## Labeo rohita Biglycan (ROHU_022977)

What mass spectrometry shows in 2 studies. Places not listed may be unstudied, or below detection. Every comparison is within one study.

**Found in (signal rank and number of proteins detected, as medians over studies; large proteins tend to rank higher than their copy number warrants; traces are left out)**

  kidney; rank 140 of 820 (1 study)
  kidney (Labeo rohita with Edwardsiella tarda); rank 130 of 660 (1 study)
  intestine; rank 430 of 2000 (1 study)